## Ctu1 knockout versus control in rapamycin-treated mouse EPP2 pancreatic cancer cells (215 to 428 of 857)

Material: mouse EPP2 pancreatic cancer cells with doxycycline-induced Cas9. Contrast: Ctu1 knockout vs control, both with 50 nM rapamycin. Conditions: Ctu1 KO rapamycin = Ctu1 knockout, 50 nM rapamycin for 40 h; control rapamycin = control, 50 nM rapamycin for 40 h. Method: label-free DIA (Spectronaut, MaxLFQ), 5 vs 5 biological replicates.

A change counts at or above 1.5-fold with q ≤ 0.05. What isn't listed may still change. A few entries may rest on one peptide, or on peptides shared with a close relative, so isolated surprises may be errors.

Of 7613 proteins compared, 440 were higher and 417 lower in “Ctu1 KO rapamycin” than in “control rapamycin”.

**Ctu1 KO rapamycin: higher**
gene	accession	name	fold	q
Lpcat2	Q8BYI6	Lysophosphatidylcholine acyltransferase 2	2x	0.002
Tmcc3	Q8R310	Transmembrane and coiled-coil domain protein 3	2x	0.01
Tor4a	Q8BH02	Torsin-4A	2x	0.0008
Timp2	P25785	Metalloproteinase inhibitor 2	2x	0.007
Palld	Q9ET54	Palladin	2x	0.0008
Arhgap23	Q69ZH9	Rho GTPase-activating protein 23	2x	0.02
Mcc	G3UW40	Mutated in colorectal cancers	2x	0.001
Ppm1l	Q8BHN0	Protein phosphatase 1L	2x	0.001
Ncam1	P13595	Neural cell adhesion molecule 1	2x	0.01
Arf2	Q8BSL7	ADP-ribosylation factor 2	2x	0.0006
Nars1	Q8BP47	Asparagine--tRNA ligase, cytoplasmic	2x	0.0001
Gsdmd	Q9D8T2	Gasdermin-D	2x	0.007
Plec	Q9QXS1	Plectin	1.9x	0.003
FRRS1	Q8K385	Ferric-chelate reductase 1	1.9x	0.02
Plin2	P43883	Perilipin-2	1.9x	0.0006
Wfs1	P56695	Wolframin	1.9x	0.003
Klf4	Q60793	Krueppel-like factor 4	1.9x	0.002
Parp10	Q8CIE4	Protein mono-ADP-ribosyltransferase PARP10	1.9x	0.03
Aifm2	Q8BUE4	Ferroptosis suppressor protein 1	1.9x	0.001
Sorbs3	Q9R1Z8	Vinexin	1.9x	0.001
Esyt1	Q3U7R1	Extended synaptotagmin-1	1.9x	0.0002
Lonp1	Q8CGK3	Lon protease homolog, mitochondrial	1.9x	0.0006
Plpp6	Q9D4F2	Polyisoprenoid diphosphate/phosphate phosphohydrolase PLPP6	1.9x	0.002
Abhd14b	Q8VCR7	Putative protein-lysine deacylase ABHD14B	1.9x	0.001
Ibtk	Q6ZPR6	Inhibitor of Bruton tyrosine kinase	1.9x	0.002
Aldh4a1	Q8CHT0	Delta-1-pyrroline-5-carboxylate dehydrogenase, mitochondrial	1.9x	0.0004
Tars1	Q9D0R2	Threonine--tRNA ligase 1, cytoplasmic	1.9x	0.0004
Plpp3	Q99JY8	Phospholipid phosphatase 3	1.9x	0.03
Atp1b1	P14094	Sodium/potassium-transporting ATPase subunit beta-1	1.9x	0.003
Ankrd29	D3YVV3	Ankyrin repeat domain 29	1.9x	0.01
Pcbd2	Q9CZL5	Pterin-4-alpha-carbinolamine dehydratase 2	1.9x	0.007
Tmem205	Q91XE8	Transmembrane protein 205	1.9x	0.04
Cyb5r1	Q9DB73	NADH-cytochrome b5 reductase 1	1.9x	0.001
Antxr2	Q6DFX2	Anthrax toxin receptor 2	1.9x	0.02
Rem1	O35929	GTP-binding protein REM 1	1.9x	0.009
Txnip	Q8BG60	Thioredoxin-interacting protein	1.9x	0.02
Tmtc4	Q8BG19	Protein O-mannosyl-transferase TMTC4	1.9x	0.03
Amotl2	Q8K371	Angiomotin-like protein 2	1.9x	0.04
Pakap	O54931	PALM2-AKAP2 fusion protein	1.9x	0.001
Ilvbl	Q8BU33	2-hydroxyacyl-CoA lyase 2	1.9x	0.001
Cyb561d2	Q9WUE3	Transmembrane reductase CYB561D2	1.9x	0.0009
Anxa7	Q07076	Annexin A7	1.9x	0.0002
Ifrd1	P19182	Interferon-related developmental regulator 1	1.9x	0.008
Rab11fip5	Q8R361	Rab11 family-interacting protein 5	1.9x	0.009
Mroh1	E0CZ22	Maestro heat-like repeat-containing protein family member 1	1.9x	0.002
Dtna	Q9D2N4	Dystrobrevin alpha	1.8x	0.003
Nupr1	Q9WTK0	Nuclear protein 1	1.8x	0.02
Arhgdib	Q61599	Rho GDP-dissociation inhibitor 2	1.8x	0.002
Parp4	E9PYK3	Protein mono-ADP-ribosyltransferase PARP4	1.8x	0.001
Sco2	Q8VCL2	Protein SCO2 homolog, mitochondrial	1.8x	0.0009
Mttp	O08601	Microsomal triglyceride transfer protein large subunit	1.8x	0.0007
Inpp4a	Q9EPW0	Inositol polyphosphate-4-phosphatase type I A	1.8x	0.004
Fkrp	Q8CG64	Ribitol 5-phosphate transferase FKRP	1.8x	0.05
Acp6	Q8BP40	Lysophosphatidic acid phosphatase type 6	1.8x	0.0005
Gars1	Q9CZD3	Glycine--tRNA ligase	1.8x	0.0002
Ifih1	Q8R5F7	Interferon-induced helicase C domain-containing protein 1	1.8x	0.05
Pld2	P97813	Phospholipase D2	1.8x	0.001
Anxa3	O35639	Annexin A3	1.8x	0.0002
Lpp	Q8BFW7	Lipoma-preferred partner homolog	1.8x	0.003
Ptp4a1	Q63739	Protein tyrosine phosphatase type IVA 1	1.8x	0.02
Ptk2b	Q9QVP9	Protein-tyrosine kinase 2-beta	1.8x	0.001
Dusp3	Q9D7X3	Dual specificity protein phosphatase 3	1.8x	0.001
Cast	P51125	Calpastatin	1.8x	0.0003
Fgd3	O88842	FYVE, RhoGEF and PH domain-containing protein 3	1.8x	0.006
Arhgef10	Q8C033	Rho guanine nucleotide exchange factor 10	1.8x	0.004
Hivep2	Q3UHF7	Transcription factor HIVEP2	1.8x	0.03
Cars1	Q9ER72	Cysteine--tRNA ligase, cytoplasmic	1.8x	0.0002
Tnks	Q6PFX9	Poly [ADP-ribose] polymerase tankyrase-1	1.8x	0.01
Crip1	P63254	Cysteine-rich protein 1	1.8x	0.002
Ogdhl	B2RXT3	oxoglutarate dehydrogenase (succinyl-transferring)	1.8x	0.003
Epg5	Q80TA9	Ectopic P granules protein 5 homolog	1.8x	0.001
ENSEMBL:ENSBTAP00000038329	ENSEMBL:ENSBTAP00000038329	taurus) 9 kDa protein	1.8x	0.03
Abcd1	P48410	ATP-binding cassette sub-family D member 1	1.8x	0.004
Nenf	Q9CQ45	Neudesin	1.8x	0.03
REFSEQ:XP_001252647	REFSEQ:XP_001252647	taurus) similar to endopin 2B	1.8x	0.02
Atpsckmt	Q9D1Z3	ATP synthase subunit C lysine N-methyltransferase	1.8x	0.01
Alg1	Q921Q3	Chitobiosyldiphosphodolichol beta-mannosyltransferase	1.8x	0.01
Hebp1	Q9R257	Heme-binding protein 1	1.8x	0.008
Slc39a11	Q8BWY7	Zinc transporter ZIP11	1.8x	0.004
Ppp2r5b	Q6PD28	Serine/threonine-protein phosphatase 2A 56 kDa regulatory subunit beta isoform	1.8x	0.003
Pgap1	Q3UUQ7	GPI inositol-deacylase	1.8x	0.03
Dnm1	P39053	Dynamin-1	1.8x	0.005
Osbpl6	Q8BXR9	Oxysterol-binding protein-related protein 6	1.8x	0.001
Fhl2	O70433	Four and a half LIM domains protein 2	1.8x	0.003
Mvp	Q9EQK5	Major vault protein	1.8x	0.001
Tgm2	P21981	Protein-glutamine gamma-glutamyltransferase 2	1.8x	0.004
Map6	Q7TSJ2	Microtubule-associated protein 6	1.8x	0.003
Arhgap6	O54834	Rho GTPase-activating protein 6	1.8x	0.001
Ano10	Q8BH79	Anoctamin-10	1.8x	0.001
Angptl2	Q9R045	Angiopoietin-related protein 2	1.8x	0.0009
Galm	Q8K157	Galactose mutarotase	1.8x	0.0009
Rigi	Q6Q899	Antiviral innate immune response receptor RIG-I	1.8x	0.05
Znf622	Q91VY9	Cytoplasmic 60S subunit biogenesis factor ZNF622	1.8x	0.0004
Micall1	Q8BGT6	MICAL-like protein 1	1.8x	0.004
Pcdh19	Q80TF3	Protocadherin-19	1.7x	0.005
Stat1	P42225	Signal transducer and activator of transcription 1	1.7x	0.002
Prph	P15331	Peripherin	1.7x	0.01
Nqo2	Q9JI75	Ribosyldihydronicotinamide dehydrogenase [quinone]	1.7x	0.0009
Shmt2	Q9CZN7	Serine hydroxymethyltransferase, mitochondrial	1.7x	0.0002
Fam171a1	A2ATK9	Family with sequence similarity 171, member A1	1.7x	0.04
Rin1	Q921Q7	Ras and Rab interactor 1	1.7x	0.0005
Col18a1	P39061	Collagen alpha-1(XVIII) chain	1.7x	0.005
Srd5a3	Q9WUP4	Polyprenal reductase	1.7x	0.002
Cavin1	O54724	Caveolae-associated protein 1	1.7x	0.002
Ngef	Q8CHT1	Ephexin-1	1.7x	0.006
Rdh10	Q8VCH7	Retinol dehydrogenase 10	1.7x	0.0006
Serpinb6	Q60854	Serpin B6	1.7x	0.0004

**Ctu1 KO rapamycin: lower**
gene name	protein id	name	fold	q
Kif4	P33174	Chromosome-associated kinesin KIF4	1.9x	0.0003
Mcm10	Q0VBD2	Protein MCM10 homolog	1.9x	0.002
Usp1	Q8BJQ2	Ubiquitin carboxyl-terminal hydrolase 1	1.9x	0.003
Tex30	Q3TUU5	Testis-expressed protein 30	1.9x	0.001
Cetn3	O35648	Centrin-3	1.9x	0.002
Srsf9	Q9D0B0	Serine/arginine-rich splicing factor 9	1.9x	0.002
L3mbtl2	P59178	Lethal(3)malignant brain tumor-like protein 2	1.9x	0.003
Swi5	Q8K3D3	DNA repair protein SWI5 homolog	1.9x	0.008
Prpf38a	Q4FK66	Pre-mRNA-splicing factor 38A	1.9x	0.0009
Cd4	P06332	T-cell surface glycoprotein CD4	1.9x	0.05
Mfap1a/Mfap1b	C0HKD8	Microfibrillar-associated protein 1A	1.9x	0.001
Nasp	Q99MD9	Nuclear autoantigenic sperm protein	1.9x	0.0009
Nsd1	O88491	Histone-lysine N-methyltransferase, H3 lysine-36 specific	1.9x	0.001
Zbtb40	Q6PCS8	Zinc finger and BTB domain containing 40	1.9x	0.02
Aspm	Q8CJ27	Abnormal spindle-like microcephaly-associated protein homolog	1.9x	0.002
Snw1	Q9CSN1	SNW domain-containing protein 1	1.8x	0.0005
Ivns1abp	Q920Q8	Influenza virus NS1A-binding protein homolog	1.8x	0.0009
Trappc6a	Q78XR0	Trafficking protein particle complex subunit 6A	1.8x	0.01
Ubxn7	Q6P5G6	UBX domain-containing protein 7	1.8x	0.001
Ticrr	Q8BQ33	Treslin	1.8x	0.003
Fam111a	Q9D2L9	Serine protease FAM111A	1.8x	0.0009
Cenph	Q9QYM8	Centromere protein H	1.8x	0.0007
Pinx1	Q9CZX5	PIN2/TERF1-interacting telomerase inhibitor 1	1.8x	0.001
Knop1	Q9Z2Q2	Lysine-rich nucleolar protein 1	1.8x	0.001
Ndufb1	P0DN34	NADH dehydrogenase [ubiquinone] 1 beta subcomplex subunit 1	1.8x	0.03
Coq7	P97478	NADPH-dependent 3-demethoxyubiquinone 3-hydroxylase, mitochondrial	1.8x	0.005
Rad51ap1	Q8C551	RAD51-associated protein 1	1.8x	0.0009
Rnps1	Q99M28	RNA-binding protein with serine-rich domain 1	1.8x	0.002
Mis12	Q9CY25	Protein MIS12 homolog	1.8x	0.02
Vcam1	P29533	Vascular cell adhesion protein 1	1.8x	0.003
Nop14	Q8R3N1	Nucleolar protein 14	1.8x	0.002
Nrf1	Q9WU00	Nuclear respiratory factor 1	1.8x	0.01
Dync2li1	Q8K0T2	Cytoplasmic dynein 2 light intermediate chain 1	1.8x	0.005
Magoh	P61327	Protein mago nashi homolog	1.8x	0.0004
Ccdc85c	E9Q6B2	Coiled-coil domain-containing protein 85C	1.8x	0.006
Q8K2W9	Q8K2W9	Uncharacterized protein C14orf93 homolog	1.8x	0.03
Esr1	P19785	Estrogen receptor	1.8x	0.009
Alg13	Q9D8C3	UDP-N-acetylglucosamine transferase subunit ALG13	1.8x	0.004
Cetn2	Q9R1K9	Centrin-2	1.8x	0.003
Ncaph2	Q8BSP2	Condensin-2 complex subunit H2	1.8x	0.001
Rpf1	Q7TND5	Ribosome production factor 1	1.8x	0.003
Spag5	Q7TME2	Sperm-associated antigen 5	1.8x	0.005
Mcrip2	Q9CQB2	MAPK regulated corepressor interacting protein 2	1.8x	0.005
Rif1	Q6PR54	Telomere-associated protein RIF1	1.8x	0.0009
Zfp958	Q99LG7	Zinc finger protein 958	1.8x	0.005
Lama5	Q61001	Laminin subunit alpha-5	1.8x	0.001
Fancd2	Q80V62	Fanconi anemia group D2 protein homolog	1.8x	0.001
Agrn	A2ASQ1	Agrin	1.8x	0.008
Spout1	Q3UHX9	28S rRNA (uridine-N(3))-methyltransferase	1.8x	0.0004
Firrm	Q3TQQ9	FIGNL1-interacting regulator of recombination and mitosis	1.8x	0.0008
Tfrc	Q62351	Transferrin receptor protein 1	1.8x	0.02
Ptprn	Q60673	Receptor-type tyrosine-protein phosphatase-like N	1.8x	0.04
Imp3	Q921Y2	U3 small nucleolar ribonucleoprotein protein IMP3	1.8x	0.005
Nsa2	Q9CR47	Ribosome biogenesis protein NSA2 homolog	1.8x	0.003
Cox7a2	P48771	Cytochrome c oxidase subunit 7A2, mitochondrial	1.8x	0.05
Atad5	Q4QY64	ATPase family AAA domain-containing protein 5	1.8x	0.002
Tasor2	Q5DTT3	Protein TASOR 2	1.8x	0.002
Hnrnpc	Q9Z204	Heterogeneous nuclear ribonucleoproteins C1/C2	1.8x	0.003
Znf664	Q4VA44	Zinc finger protein 664	1.8x	0.02
Zfp930	A0A1D5RM15	Zinc finger protein 930	1.8x	0.02
Ska1	Q9CPV1	SKA complex subunit 1	1.8x	0.002
Zfp292	Q9Z2U2	Zinc finger protein 292	1.8x	0.004
Cdca3	Q99M54	Cell division cycle-associated protein 3	1.8x	0.005
Pole3	Q9JKP7	DNA polymerase epsilon subunit 3	1.8x	0.003
Hjurp	Q6PG16	Holliday junction recognition protein	1.7x	0.002
Ubl7	Q91W67	Ubiquitin-like protein 7	1.7x	0.01
Cenpf	E9Q3P4	Centromere protein F	1.7x	0.002
Utp14b	Q6EJB6	U3 small nucleolar RNA-associated protein 14 homolog B	1.7x	0.004
Chaf1b	Q9D0N7	Chromatin assembly factor 1 subunit B	1.7x	0.0006
Lig1	P37913	DNA ligase 1	1.7x	0.0009
Lyar	Q08288	Cell growth-regulating nucleolar protein	1.7x	0.0005
Ezh2	Q61188	Histone-lysine N-methyltransferase EZH2	1.7x	0.0009
Mphosph10	Q810V0	U3 small nucleolar ribonucleoprotein protein MPP10	1.7x	0.01
Zmat2	Q9CPW7	Zinc finger matrin-type protein 2	1.7x	0.003
Baz1a	O88379	Bromodomain adjacent to zinc finger domain protein 1A	1.7x	0.002
Suv39h1	O54864	Histone-lysine N-methyltransferase SUV39H1	1.7x	0.02
Brd8	Q8R3B7	Bromodomain-containing protein 8	1.7x	0.003
Raly	Q64012	RNA-binding protein Raly	1.7x	0.006
Cbx2	P30658	Chromobox protein homolog 2	1.7x	0.0008
Cenpt	Q3TJM4	Centromere protein T	1.7x	0.02
Apobec3	Q99J72	DNA dC->dU-editing enzyme APOBEC-3	1.7x	0.01
Dlgap5	Q8K4R9	Disks large-associated protein 5	1.7x	0.001
Dipk1b	Q99ML4	Divergent protein kinase domain 1B	1.7x	0.008
Fads1	Q920L1	Acyl-CoA (8-3)-desaturase	1.7x	0.006
Cir1	Q9DA19	Corepressor interacting with RBPJ 1	1.7x	0.02
Acat2	Q8CAY6	Acetyl-CoA acetyltransferase, cytosolic	1.7x	0.01
Dnajc9	Q91WN1	DnaJ homolog subfamily C member 9	1.7x	0.003
Birc5	O70201	Baculoviral IAP repeat-containing protein 5	1.7x	0.008
Tsen15	Q8R3W5	tRNA-splicing endonuclease subunit Sen15	1.7x	0.05
Alas1	Q8VC19	5-aminolevulinate synthase, non-specific, mitochondrial	1.7x	0.008
Cand2	Q6ZQ73	Cullin-associated NEDD8-dissociated protein 2	1.7x	0.008
Anp32a	O35381	Acidic leucine-rich nuclear phosphoprotein 32 family member A	1.7x	0.003
Wdr43	Q6ZQL4	WD repeat-containing protein 43	1.7x	0.004
Dnase2	P56542	Deoxyribonuclease-2-alpha	1.7x	0.04
Fbxo5	Q7TSG3	F-box only protein 5	1.7x	0.002
Rnf113a2	Q14B01	Ring finger protein 113A2	1.7x	0.01
Ldlr	P35951	Low-density lipoprotein receptor	1.7x	0.003
Oard1	Q8R5F3	ADP-ribose glycohydrolase OARD1	1.7x	0.002
Cdc6	O89033	Cell division control protein 6 homolog	1.7x	0.04
Pdp2	Q504M2	[Pyruvate dehydrogenase [acetyl-transferring]]-phosphatase 2, mitochondrial	1.7x	0.005
Scarb1	Q61009	Scavenger receptor class B member 1	1.7x	0.05
Scnm1	Q8K136	Sodium channel modifier 1	1.7x	0.04
Cript	O70333	Cysteine-rich PDZ-binding protein	1.7x	0.005
Neil3	Q8K203	Endonuclease 8-like 3	1.7x	0.02
Cenps	Q9D084	Centromere protein S	1.7x	0.005
Mtf2	Q02395	Metal-response element-binding transcription factor 2	1.7x	0.006
Kdm5c	P41230	Lysine-specific demethylase 5C	1.7x	0.01